Title: MTREX, Exosome RNA helicase MTR4 in Homo sapiens (entries 1 to 298 of 894)

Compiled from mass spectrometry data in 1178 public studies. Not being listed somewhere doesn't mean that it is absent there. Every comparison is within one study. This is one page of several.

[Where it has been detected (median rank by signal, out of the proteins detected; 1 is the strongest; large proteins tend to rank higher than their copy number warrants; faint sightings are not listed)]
- osteosarcoma cells: no. 180 of 7100 (1 study)
- 1BR3-hTERT cells: no. 190 of 7400 (1 study)
- NCI-H1568 cells: no. 210 of 7200 (1 study)
- embryoid bodies: no. 220 of 7200 (1 study)
- NALM-6 cells: no. 240 of 8100 (1 study)
- RC-K8 cells: no. 250 of 7800 (1 study)
- fibroblasts (Homo sapiens with Human betaherpesvirus 5): no. 240 of 6900 (1 study)
- A549 cells (Homo sapiens with Simian adenovirus Y25 with Severe acute respiratory syndrome coronavirus 2): no. 240 of 6400 (1 study)
- HBLAK cells: no. 160 of 2400 (1 study)
- GP2d cells: no. 260 of 6200 (1 study)
- giant cell tumor of bone cells: no. 280 of 7000 (1 study)
- GSC456 glioblastoma stem cells: no. 280 of 7000 (1 study)
- LM2 cells: no. 280 of 7400 (1 study)
- OCI-Ly1 cells: no. 310 of 7900 (1 study)
- iPSC-derived neuronal cells: no. 320 of 7600 (1 study)
- cancer cell lines: no. 300 of 6900 (2 studies, 110 to 490)
- NCI-H929 cells: no. 350 of 8500 (1 study)
- TEX cells: no. 320 of 6800 (1 study)
- KYSE-270 cells: no. 370 of 8300 (1 study)
- TIG-3 cells: no. 340 of 6700 (1 study)
- N/TERT-1 keratinocytes: no. 350 of 6900 (1 study)
- MCF7 and T47D cells: no. 360 of 7400 (1 study)
- SNU-C5 cells (Homo sapiens with Escherichia coli): no. 410 of 9100 (1 study)
- A549 cells (Homo sapiens with Human adenovirus C serotype 5): no. 330 of 5600 (1 study)
- VM-Cub-1 cells: no. 220 of 2400 (1 study)
- SNU-C5 cells: no. 400 of 8000 (1 study)
- HFFF-TERT fibroblasts (Homo sapiens with human cytomegalovirus): no. 350 of 5800 (1 study)
- urothelial cells (Homo sapiens with BK polyomavirus): no. 400 of 7500 (1 study)
- urothelial cells: no. 410 of 7500 (1 study)
- JJN-3 cells: no. 430 of 8400 (1 study)
- cervical squamous cell carcinoma cells: no. 380 of 6300 (1 study)
- ovarian clear cell carcinoma cells: no. 390 of 6100 (1 study)
- KM12L4a cells: no. 390 of 5600 (1 study)
- MEL202 R625G-DEG cells: no. 470 of 7900 (1 study)
- D283 Med cells: no. 530 of 9600 (1 study)
- 1321N1 cells: no. 570 of 11000 (1 study)
- renal proximal tubular epithelial cells (Homo sapiens with BK polyomavirus): no. 490 of 7500 (1 study)
- SF188 cells: no. 300 of 2800 (1 study)
- K029A cells: no. 460 of 6600 (1 study)
- embryonic stem cells: no. 480 of 7100 (6 studies, 310 to 1600)
- iPSC-derived neural cells: no. 530 of 8300 (1 study)
- 293T cells (Homo sapiens with Severe acute respiratory syndrome coronavirus 2): no. 510 of 7600 (1 study)
- renal proximal tubular epithelial cells: no. 510 of 7500 (1 study)
- Flp-In T-REx 293 cells: no. 540 of 8300 (1 study)
- stem cell-derived cerebral organoids: no. 440 of 5600 (1 study)
- Ewing sarcoma xenograft tumors (Homo sapiens with Mus musculus): no. 450 of 5600 (1 study)
- CHP-212 cells: no. 270 of 1900 (1 study)
- A549-hACE2 cells: no. 510 of 6700 (1 study)
- U1 cells (Homo sapiens with Human immunodeficiency virus 1): no. 510 of 6400 (1 study)
- HFFF-TERT fibroblasts (Homo sapiens with Human betaherpesvirus 5): no. 540 of 7000 (2 studies, 510 to 570)
- A549-hACE2 cells (Homo sapiens with Severe acute respiratory syndrome coronavirus 2): no. 530 of 6700 (1 study)
- SW1710 cells: no. 330 of 2500 (1 study)
- fibroblasts (Homo sapiens with human cytomegalovirus): no. 530 of 6600 (1 study)
- SU.86.86 cells: no. 580 of 7900 (1 study)
- HMC3 cells: no. 600 of 8100 (2 studies, 330 to 860)
- KBM-7 cells: no. 580 of 7500 (1 study)
- PSN1 cells: no. 640 of 8900 (1 study)
- iPS cells: no. 400 of 3400 (5 studies, 340 to 1200)
- Huh7 cells (Homo sapiens with SARS coronavirus): no. 560 of 6500 (1 study)
- HLE-B3 cells: no. 480 of 4600 (1 study)
- A673 cells: no. 540 of 5900 (2 studies, 280 to 800)
- CHME3 cells: no. 440 of 3800 (1 study)
- T2 cells: no. 500 of 4700 (1 study)
- cultured cancer cells: no. 660 of 8300 (1 study)
- SNU-423 cells: no. 590 of 6600 (1 study)
- A549-ACE2 cells: no. 550 of 5700 (3 studies, 240 to 1200)
- JeKo-1 cells: no. 550 of 5500 (1 study)
- MD55A3 cells: no. 650 of 7700 (1 study)
- LS180 cells: no. 780 of 11000 (1 study)
- A549-ACE2 cells (Homo sapiens with Severe acute respiratory syndrome coronavirus 2): no. 570 of 5700 (3 studies, 290 to 1100)
- HaCaT cells (Homo sapiens with Human alphaherpesvirus 1): no. 580 of 5800 (1 study)
- KMS-34 cells: no. 520 of 4700 (1 study)
- induced pluripotent stem cells: no. 640 of 7000 (20 studies, middle half 560 to 860)
- mesangial cells: no. 640 of 6800 (1 study)
- THP-1 macrophages (Homo sapiens with Vaccinia virus): no. 670 of 7200 (1 study)
- MOLT-4 cells: no. 590 of 5600 (2 studies, 500 to 680)
- OCI-AML5 cells: no. 610 of 5900 (1 study)
- HCCLM3 cells: no. 610 of 5800 (1 study)
- testis: no. 610 of 5700 (1 study)
- MKL-1 cells (Homo sapiens with Merkel cell polyomavirus): no. 510 of 3900 (1 study)
- lymphoblastoid cells: no. 490 of 3600 (2 studies, 340 to 640)
- SK-N-BE(2) cells (Homo sapiens with Human alphaherpesvirus 3): no. 610 of 5600 (1 study)
- neuroblastoma cells: no. 430 of 2700 (2 studies, 280 to 570)
- UM-UC-3 cells: no. 530 of 4100 (2 studies, 240 to 830)
- T24 cells: no. 550 of 4400 (4 studies, 250 to 1400)
- Hep3B2.1-7 cells: no. 670 of 6600 (1 study)
- pleura: no. 620 of 5500 (1 study)
- SUM159PT cells: no. 630 of 5600 (6 studies, 370 to 1000)
- HEK293 Flp-In cells: no. 780 of 8400 (1 study)
- gastric cancer cell lines: no. 740 of 7500 (1 study)
- SKM-1 cells: no. 660 of 6000 (1 study)
- 293T cells: no. 630 of 5400 (2 studies, 520 to 740)
- osteoblasts: no. 720 of 7100 (1 study)
- U937 cells: no. 630 of 5400 (6 studies, 270 to 870)
- WaGa cells (Homo sapiens with Merkel cell polyomavirus): no. 560 of 4200 (1 study)
- mammary xenograft tumor (Homo sapiens with Mus musculus): no. 780 of 8100 (1 study)
- A549 cells (Homo sapiens with Influenza B virus): no. 630 of 5300 (1 study)
- SW1463 cells: no. 820 of 8600 (1 study)
- SIG-M5 cells: no. 680 of 5800 (1 study)
- SW1990 cells: no. 750 of 7000 (1 study)
- kidney tubular epithelial cells: no. 870 of 9200 (1 study)
- acute myeloid leukemia cells: no. 590 of 4300 (1 study)
- 1411H cells: no. 410 of 2100 (1 study)
- Patu-T cells: no. 480 of 2800 (1 study)
- low-grade serous ovarian cancer cells: no. 530 of 3400 (1 study)
- A2780 cells: no. 780 of 7300 (3 studies, 680 to 1300)
- ML-2 cells: no. 700 of 5800 (1 study)
- EOL-1 cells: no. 700 of 5900 (1 study)
- PLB-985 cells: no. 710 of 5900 (1 study)
- A1847 cells: no. 610 of 4400 (1 study)
- SK-MEL-28 cells: no. 770 of 7000 (2 studies, 680 to 870)
- COR-L24 cells: no. 850 of 8500 (1 study)
- tumor: no. 730 of 6200 (1 study)
- Flp-In 293 cells: no. 810 of 7700 (1 study)
- HEL92.1.7 cells: no. 720 of 5800 (1 study)
- tumor pericytes: no. 710 of 5600 (1 study)
- OKF6/TERT1 cells: no. 620 of 4100 (1 study)
- U2OS cells: no. 660 of 4800 (20 studies, middle half 450 to 1200)
- HUVEC-CS cells: no. 740 of 5900 (1 study)
- trophectoderm-like cells: no. 900 of 8600 (1 study)
- MDA-MB-231-LM2 cells: no. 720 of 5600 (1 study)
- SW620 cells: no. 690 of 5000 (6 studies, 460 to 1500)
- OCI-AML2 cells: no. 710 of 5200 (2 studies, 650 to 760)
- CD34+ hematopoietic stem/progenitor cells: no. 820 of 7000 (1 study)
- Mast97 cells: no. 910 of 8700 (1 study)
- HFFF-TERT fibroblasts: no. 810 of 6900 (2 studies, 660 to 970)
- cultured breast cell line: no. 820 of 6900 (1 study)
- RKO cells: no. 720 of 5200 (9 studies, middle half 590 to 760)
- HFFF-TERT fibroblasts (Homo sapiens with Vaccinia virus): no. 830 of 6900 (2 studies, 660 to 1000)
- T-ALL cells: no. 690 of 4800 (2 studies, 590 to 790)
- Caco-2 cells (Homo sapiens with Severe acute respiratory syndrome coronavirus 2): no. 710 of 5100 (4 studies, 610 to 920)
- iPSC-derived cardiac cells: no. 820 of 6800 (1 study)
- MDA-MB-468 cells: no. 750 of 5600 (5 studies, 560 to 1400)
- KG-1 cells: no. 780 of 6000 (1 study)
- SCC13 cells: no. 660 of 4400 (1 study)
- A549 cells (Homo sapiens with Influenza A virus): no. 850 of 7100 (4 studies, 470 to 1400)
- peripheral blood mononuclear cells: no. 790 of 6100 (4 studies, 360 to 2700)
- MM6 cells: no. 780 of 5900 (1 study)
- RS4;11 cells: no. 770 of 5800 (1 study)
- HAP1 cells: no. 850 of 7000 (12 studies, middle half 360 to 1000)
- Panc 10.05 cells: no. 750 of 5500 (1 study)
- Kasumi-1 cells: no. 680 of 4500 (3 studies, 490 to 710)
- GAMG cells: no. 850 of 7000 (2 studies, 760 to 940)
- B-ALL cells: no. 440 of 1800 (1 study)
- A375 cells: no. 790 of 5900 (14 studies, middle half 620 to 1200)
- SD-1 cells: no. 780 of 5700 (1 study)
- H1792 cells: no. 560 of 2900 (1 study)
- HFFF2 cells (Homo sapiens with Human betaherpesvirus 5): no. 860 of 6800 (1 study)
- hESC-derived organoids: no. 890 of 7200 (1 study)
- K562 cells: no. 810 of 5900 (23 studies, middle half 520 to 990)
- SCaBER cells: no. 770 of 5400 (1 study)
- SK-MEL-147 cells: no. 940 of 8000 (1 study)
- H9 embryonic stem cells: no. 710 of 4600 (1 study)
- MAST109 cells: no. 980 of 8700 (1 study)
- proximal tubular epithelial cells: no. 840 of 6400 (1 study)
- LM3 cells: no. 770 of 5300 (1 study)
- LN-229 cells: no. 570 of 2900 (1 study)
- T-REx-293 cells: no. 900 of 7100 (2 studies, 620 to 1200)
- HCT116 cells: no. 770 of 5100 (34 studies, middle half 550 to 1100)
- KCNR cells: no. 1000 of 8700 (1 study)
- TT cells: no. 980 of 8100 (1 study)
- WPMY-1 cells: no. 600 of 3100 (1 study)
- dermal microvascular endothelial cells: no. 890 of 6700 (2 studies, 600 to 1200)
- medulloblastoma tumor: no. 990 of 8300 (1 study)
- Ewing sarcoma cells: no. 940 of 7300 (1 study)
- HEK293T cells: no. 800 of 5300 (46 studies, middle half 520 to 1000)
- HEK293 cells: no. 810 of 5400 (53 studies, middle half 600 to 1100)
- NB1 cells: no. 1000 of 8300 (2 studies, 450 to 1600)
- HMy2.C1R cells: no. 970 of 7700 (1 study)
- Mono-Mac-6 cells: no. 860 of 6000 (1 study)
- Jurkat cells: no. 850 of 5900 (18 studies, middle half 650 to 1200)
- THP-1 cells (Homo sapiens with Semliki Forest virus): no. 780 of 4900 (1 study)
- peripheral blood leukemia cells: no. 840 of 5600 (3 studies, 750 to 940)
- luminal progenitor cells: no. 850 of 5800 (1 study)
- KG-1a cells: no. 860 of 6000 (1 study)
- LNCaP AI cells: no. 920 of 6700 (1 study)
- LS1034 cells: no. 990 of 7900 (1 study)
- RH36 cells: no. 730 of 4300 (1 study)
- peripheral blood AML blasts: no. 840 of 5500 (1 study)
- Caco-2 cells: no. 810 of 5200 (5 studies, 580 to 2400)
- CD34+ bone marrow cells: no. 720 of 4100 (1 study)
- BLM cells: no. 990 of 7700 (1 study)
- RD cells: no. 990 of 7700 (2 studies, 720 to 1300)
- PL-21 cells: no. 860 of 5700 (1 study)
- MelJuSo cells: no. 810 of 5000 (2 studies, 660 to 950)
- QBI-293 cells: no. 950 of 7000 (1 study)
- CHLA-266 cells: no. 600 of 2700 (1 study)
- HSMM-C3 cells: no. 730 of 4100 (1 study)
- HL-60 cells: no. 780 of 4600 (6 studies, 360 to 1200)
- SW480 and SW620 cells: no. 690 of 3700 (1 study)
- retinal pigment epithelium: no. 970 of 7100 (1 study)
- bone marrow mesenchymal stem cells: no. 860 of 5500 (2 studies, 370 to 1300)
- MRC-5 cells (Homo sapiens with Simian adenovirus Y25 with Severe acute respiratory syndrome coronavirus 2): no. 890 of 5900 (1 study)
- iPSC-derived cardioids: no. 780 of 4600 (1 study)
- H460 cells: no. 800 of 4800 (2 studies, 690 to 920)
- NCI-H660 cells: no. 1100 of 9500 (1 study)
- Huh7 xenograft tumor (Homo sapiens with Mus musculus): no. 780 of 4400 (1 study)
- SEM cells: no. 1100 of 8100 (1 study)
- medulloblastoma: no. 1000 of 7700 (2 studies, 960 to 1100)
- hTERT RPE-1 cells: no. 1000 of 7100 (3 studies, 360 to 2000)
- SKOV3-IP1 cells: no. 940 of 6300 (1 study)
- pancreatic cancer cells: no. 940 of 6300 (3 studies, 590 to 1400)
- naive pluripotent stem cells: no. 780 of 4300 (1 study)
- bladder cancer cell lines: no. 840 of 4900 (1 study)
- A549 cells: no. 950 of 6200 (29 studies, middle half 670 to 1200)
- UT-7 cells: no. 930 of 5900 (1 study)
- Hs 578T cells: no. 910 of 5600 (2 studies, 760 to 1100)
- LUHMES cells: no. 840 of 4700 (2 studies, 800 to 880)
- OECM-1 cells: no. 1000 of 6700 (1 study)
- OVCAR-8 cells: no. 950 of 6000 (3 studies, 570 to 1400)
- 451Lu cells: no. 770 of 4000 (1 study)
- SaOS-2 cells: no. 900 of 5400 (2 studies, 880 to 930)
- ME-1 cells: no. 940 of 5800 (1 study)
- synovial membrane: no. 1000 of 7000 (1 study)
- NB4 cells: no. 870 of 4900 (2 studies, 820 to 930)
- OV231 cells: no. 1100 of 7200 (1 study)
- C-28/I2 cells: no. 770 of 3800 (1 study)
- NCI-H23 cells: no. 920 of 5400 (2 studies, 780 to 1100)
- hematopoietic stem cells: no. 740 of 3500 (1 study)
- neural stem cells: no. 1100 of 8400 (2 studies, 740 to 1600)
- MDA-MB-435 cells: no. 560 of 2000 (1 study)
- DAOY cells: no. 970 of 5900 (2 studies, 830 to 1100)
- pluripotent stem cells: no. 950 of 5600 (1 study)
- MIA PaCa-2 cells: no. 920 of 5200 (11 studies, middle half 570 to 1000)
- A549 cells (Homo sapiens with Severe acute respiratory syndrome coronavirus 2): no. 810 of 4100 (4 studies, 740 to 1100)
- Merkel cell carcinoma xenograft tumor (Homo sapiens with Mus musculus): no. 1300 of 11000 (1 study)
- NT2-D1 cells: no. 890 of 4800 (1 study)
- H441 cells: no. 1100 of 7600 (3 studies, 650 to 1300)
- BT-549 cells: no. 990 of 5900 (4 studies, 620 to 1900)
- PeTa cells: no. 780 of 3700 (1 study)
- pancreatic neuroendocrine neoplasm: no. 1100 of 7000 (1 study)
- SK-N-BE(2) cells: no. 1100 of 6600 (2 studies, 490 to 1600)
- HPNE cells: no. 930 of 4900 (1 study)
- CD4+ T cells: no. 950 of 5200 (4 studies, 620 to 1400)
- naive T cells: no. 980 of 5400 (1 study)
- ChiPS4 cells: no. 820 of 3900 (1 study)
- Ramos cells: no. 900 of 4500 (5 studies, 750 to 1300)
- Huh7 cells (Homo sapiens with MERS coronavirus): no. 1100 of 6900 (1 study)
- CCRF-CEM cells: no. 810 of 3600 (1 study)
- RT-112 cells: no. 680 of 2600 (2 studies, 330 to 1000)
- A-498 cells: no. 980 of 5300 (2 studies, 520 to 1400)
- OMM2.3 cells: no. 770 of 3300 (1 study)
- Calu-3 cells: no. 1200 of 7400 (2 studies, 510 to 1800)
- 2102Ep cells: no. 770 of 3200 (1 study)
- fibroblasts: no. 1000 of 5700 (6 studies, 610 to 2300)
- DU145 cells: no. 1100 of 6200 (2 studies)
- AC16 cells (Homo sapiens with Severe acute respiratory syndrome coronavirus 2): no. 900 of 4400 (1 study)
- EGI-1 cells: no. 1000 of 5800 (1 study)
- H1299 cells: no. 1200 of 7300 (3 studies, 750 to 2100)
- U-87 MG cells: no. 1200 of 7400 (3 studies, 1100 to 1200)
- EA.hy926 cells: no. 1200 of 7900 (2 studies, 1000 to 1400)
- 92-1 cells: no. 750 of 2900 (1 study)
- AsPC-1 cells: no. 870 of 4000 (3 studies, 780 to 1300)
- BE(2)-C cells: no. 1000 of 5400 (2 studies, 920 to 1100)
- Huh7 cells (Homo sapiens with Severe acute respiratory syndrome coronavirus 2): no. 1100 of 5900 (2 studies, 630 to 1500)
- lymphoma cell lines: no. 1300 of 9100 (1 study)
- ERα-CALUX cells: no. 960 of 4700 (1 study)
- UMRC-2 cells: no. 680 of 2400 (1 study)
- LS174T cells: no. 960 of 4700 (2 studies, 880 to 1000)
- HT-1080 cells: no. 990 of 5000 (5 studies, 460 to 2300)
- ACH-3P cells: no. 720 of 2600 (1 study)
- SET-2 cells: no. 1100 of 5900 (1 study)
- BT40 cells: no. 970 of 4600 (1 study)
- Burkitt lymphoma tumor: no. 990 of 4900 (1 study)
- P12-ICHIKAWA cells: no. 820 of 3300 (1 study)
- NCM460 cells: no. 520 of 1300 (1 study)
- memory T cells: no. 1100 of 5500 (1 study)
- astrocytes (Homo sapiens with Human immunodeficiency virus 1 with Severe acute respiratory syndrome coronavirus 2): no. 1100 of 5600 (1 study)
- PEER cells: no. 840 of 3400 (1 study)
- MOLT-16 cells: no. 840 of 3400 (1 study)
- imBMEP-A cells: no. 860 of 3500 (1 study)
- prostate cancer cells: no. 1300 of 8400 (2 studies, 770 to 1900)
- MKN cells: no. 680 of 2200 (1 study)
- iPSC-derived microglia: no. 1200 of 6700 (2 studies, 990 to 1400)
- HEK293A cells: no. 970 of 4400 (1 study)
- mammary epithelial and breast cancer cell lines: no. 960 of 4300 (1 study)
- LOUCY cells: no. 890 of 3600 (1 study)
- HT-29 cells: no. 1200 of 7100 (6 studies, 440 to 1900)
- OV81.2 cells: no. 1200 of 7200 (1 study)
- placenta barrier model: no. 1200 of 7000 (1 study)
- OVCAR-3 cells: no. 1400 of 8700 (2 studies, 1300 to 1400)
- Calu-3 cells (Homo sapiens with Severe acute respiratory syndrome coronavirus 2): no. 1300 of 7400 (4 studies, 620 to 2000)
- CuFi-5 cells: no. 900 of 3700 (1 study)
- MCF-7 cells: no. 1000 of 4600 (30 studies, middle half 760 to 1300)
- OPM-2 cells: no. 1300 of 8100 (1 study)
- breast cell lines: no. 720 of 2300 (1 study)
- MEG-01 cells: no. 1300 of 7300 (2 studies, 1000 to 1500)
- THP-1 cells: no. 1000 of 4600 (18 studies, middle half 680 to 1300)
- SiHa cells (Homo sapiens with Human papillomavirus type 16): no. 940 of 3900 (1 study)
- SW480 cells: no. 1200 of 6500 (9 studies, middle half 700 to 1300)
- Panc-1 cells: no. 1100 of 5600 (8 studies, middle half 840 to 1300)
- LP-1 cells: no. 1400 of 8100 (1 study)
- RPMI-8226 cells: no. 1200 of 6200 (2 studies, 760 to 1600)
- C1R cells: no. 720 of 2200 (1 study)
- RERF-LC-KJ cells: no. 860 of 3300 (1 study)
- SH-SY5Y cells: no. 1300 of 7100 (15 studies, middle half 820 to 1600)
- HepAD38 cells: no. 1000 of 4400 (1 study)
- KM12 cells: no. 1100 of 5500 (2 studies, 970 to 1300)